== dfp (Coenzyme A biosynthesis bifunctional protein CoaBC), Pseudomonas putida ==

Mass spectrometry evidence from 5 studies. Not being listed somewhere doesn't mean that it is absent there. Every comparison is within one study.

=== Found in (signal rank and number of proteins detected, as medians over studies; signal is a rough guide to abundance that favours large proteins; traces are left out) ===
cultured cells  no. 920 of 2600 (5 studies, 780 to 1300)

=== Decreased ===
CRISPRi PP_0368+PP_0751+PP_0813 vs control strain, in Pseudomonas putida KT2440 CRISPRi strains engineered for isoprenol production: 1.6x (n=3)
CRISPRi PP_0812+PP_0813 vs control strain, in Pseudomonas putida KT2440 CRISPRi strains engineered for isoprenol production: 1.6x (n=3)